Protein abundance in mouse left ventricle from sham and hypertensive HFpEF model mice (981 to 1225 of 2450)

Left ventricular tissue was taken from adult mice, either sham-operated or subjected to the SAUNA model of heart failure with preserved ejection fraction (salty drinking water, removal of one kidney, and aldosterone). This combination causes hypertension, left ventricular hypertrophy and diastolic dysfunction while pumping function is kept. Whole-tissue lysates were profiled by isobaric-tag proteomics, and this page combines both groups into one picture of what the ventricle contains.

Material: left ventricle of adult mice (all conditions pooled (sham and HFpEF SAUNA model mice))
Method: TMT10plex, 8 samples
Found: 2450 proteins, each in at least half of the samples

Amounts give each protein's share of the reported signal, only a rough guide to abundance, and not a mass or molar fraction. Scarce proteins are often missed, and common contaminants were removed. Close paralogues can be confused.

Hnrnpd — 0.014%
Prodh — 0.014%
Matr3 — 0.014%
Atp2b1 — 0.014%
Clpx — 0.014%
Hspa4l — 0.014%
C4b — 0.014%
Ttr — 0.014%
Gdi1 — 0.014%
Srsf3 — 0.014%
Armc1 — 0.014%
Apip — 0.014%
Rpl21 — 0.014%
Dtna — 0.014%
Tjp1 — 0.014%
Vps29 — 0.014%
Farsa — 0.014%
Col1a2 — 0.014%
Txndc12 — 0.014%
Slc25a42 — 0.014%
Tom1 — 0.014%
Ide — 0.014%
Ndufaf5 — 0.014%
Inhca — 0.014%
Mpc1 — 0.014%
Scarb2 — 0.014%
Bcl2l13 — 0.014%
Cmpk1 — 0.014%
Mrps22 — 0.014%
Rps25 — 0.013%
Dhrs11 — 0.013%
Nlrx1 — 0.013%
Crk — 0.013%
Ppp5c — 0.013%
Rpl35 — 0.013%
Col6a6 — 0.013%
Abcb10 — 0.013%
Pon1 — 0.013%
Afdn — 0.013%
Pgm5 — 0.013%
Rars1 — 0.013%
Capza1 — 0.013%
Ociad1 — 0.013%
C1qbp — 0.013%
Suox — 0.013%
Eea1 — 0.013%
Lclat1 — 0.013%
Mtarc2 — 0.013%
Vwa5a — 0.013%
Rtn2 — 0.013%
Clasp1 — 0.013%
Rab3a — 0.013%
Eif4a2 — 0.013%
Eif3c — 0.013%
Dsc2 — 0.013%
Golga4 — 0.013%
Srsf2 — 0.013%
Oxsm — 0.013%
Apeh — 0.013%
Itih2 — 0.013%
Myl1 — 0.013%
Abcb1a/Abcb1b — 0.013%
Psmd5 — 0.013%
Upf1 — 0.013%
Pabpc1 — 0.013%
Ap1g1 — 0.013%
Gcsh — 0.013%
Serhl — 0.013%
Glrx — 0.013%
Psmb5 — 0.013%
Uggt1 — 0.013%
Cyb5r1 — 0.013%
Pdp1 — 0.013%
Hyou1 — 0.013%
Abcd3 — 0.013%
Pakap — 0.013%
Dag1 — 0.013%
Glg1 — 0.013%
Ig gamma-3 chain C region (P03987) — 0.013%
Nudt13 — 0.013%
Gmpr — 0.012%
Rbm25 — 0.012%
Dap3 — 0.012%
Mrps7 — 0.012%
Sars2 — 0.012%
Htra2 — 0.012%
Bcs1l — 0.012%
Sh3kbp1 — 0.012%
Eif3i — 0.012%
Apoc3 — 0.012%
Mavs — 0.012%
Vps4a — 0.012%
Agrn — 0.012%
Spg7 — 0.012%
Kpna3 — 0.012%
Rab1b — 0.012%
Psma4 — 0.012%
Gstz1 — 0.012%
Memo1 — 0.012%
Cisd2 — 0.012%
Col15a1 — 0.012%
Eif3b — 0.012%
Nsf — 0.012%
Pts — 0.012%
Tmx2 — 0.012%
Atp1a3 — 0.012%
Acy1 — 0.012%
Pura — 0.012%
Kank2 — 0.012%
Mypn — 0.012%
Aldh1a1 — 0.012%
Mtap — 0.012%
Mrps21 — 0.012%
Fblim1 — 0.012%
Epb41l2 — 0.012%
Filip1 — 0.012%
Ppp2r2a — 0.012%
Dhrs1 — 0.012%
Hp — 0.012%
Cbx3 — 0.012%
Hist1h2ap/Hist1h2ao/Hist1h2an/… — 0.012%
Fabp5 — 0.012%
Psmb6 — 0.012%
Rps5 — 0.012%
Mrpl11 — 0.012%
Prps1/Prps2 — 0.012%
Eif4b — 0.012%
Mrps27 — 0.012%
Lmcd1 — 0.012%
Mat2a — 0.012%
Pdia6 — 0.012%
Ywhaq — 0.012%
Sun2 — 0.012%
Ppp6c — 0.012%
Cmc2 — 0.012%
Yars2 — 0.012%
Fkbp8 — 0.012%
Ndufb3 — 0.012%
Rps9 — 0.012%
Gnas — 0.012%
Dnajb4 — 0.012%
Abhd11 — 0.012%
Ap1b1 — 0.011%
Farsb — 0.011%
Yme1l1 — 0.011%
Fam162a — 0.011%
Gpx4 — 0.011%
Pcyt1a — 0.011%
Tfrc — 0.011%
Clta — 0.011%
H1-2 — 0.011%
Usp14 — 0.011%
Gnb1 — 0.011%
Tmem109 — 0.011%
Mars1 — 0.011%
Cutc — 0.011%
Lactb — 0.011%
Ncln — 0.011%
Eif3h — 0.011%
Hprt1 — 0.011%
Slc3a2 — 0.011%
Actr3 — 0.011%
Nedd4 — 0.011%
Ecpas — 0.011%
Ptgr3 — 0.011%
Rpl36a — 0.011%
Timmdc1 — 0.011%
Hdhd5 — 0.011%
Ap2m1 — 0.011%
Rpl3 — 0.011%
Gadd45gip1 — 0.011%
Snrpe — 0.011%
Prune1 — 0.011%
Rps16 — 0.011%
Aoc3 — 0.011%
Lpl — 0.011%
Cpt1a — 0.011%
H1-5 — 0.011%
Trim54 — 0.011%
Mrps9 — 0.011%
Rpl31 — 0.011%
Mcur1 — 0.011%
Maip1 — 0.011%
Mrpl58 — 0.011%
Sgca — 0.011%
Septin8 — 0.011%
Rrad — 0.011%
Ptms — 0.011%
Igbp1 — 0.011%
Gls — 0.011%
Clic1 — 0.011%
Ptma — 0.011%
Anp32b — 0.011%
Vps36 — 0.011%
Hccs — 0.011%
Blmh — 0.011%
Pdpr — 0.011%
Fam210a — 0.011%
Slc25a46 — 0.011%
Esyt2 — 0.011%
Rabep1 — 0.011%
Nucb1 — 0.01%
Arpc3 — 0.01%
Cars2 — 0.01%
Itih4 — 0.01%
Hnrnph1/Hnrnph2 — 0.01%
Xdh — 0.01%
Ndufa1 — 0.01%
Sord — 0.01%
Uqcc2 — 0.01%
Triap1 — 0.01%
Rpl27a — 0.01%
Gatb — 0.01%
Cope — 0.01%
Zmpste24 — 0.01%
Orm1/Orm2 — 0.01%
Aars1 — 0.01%
Clpp — 0.01%
Inppl1 — 0.01%
Iqgap1 — 0.01%
Macf1 — 0.01%
Mrpl50 — 0.01%
Vars1 — 0.01%
Ppm1a — 0.01%
Plxnb2 — 0.01%
Cav3 — 0.01%
Asph — 0.01%
Ubxn1 — 0.01%
Ddx17 — 0.01%
Otub1 — 0.01%
Atp6v1g1 — 0.01%
Mrps15 — 0.01%
Lars2 — 0.01%
Snca/Sncb — 0.01%
Dync1i2 — 0.01%
Ralb — 0.01%
Dlg1 — 0.0099%
Cfh — 0.0099%
UPF0598 protein C8orf82 homolog (Q8VE95) — 0.0099%
Pa2g4 — 0.0099%
Rac1/Rac2/Rac3 — 0.0099%
Lamp1 — 0.0099%
Crkl — 0.0099%
Art3 — 0.0099%
Kras/Nras — 0.0099%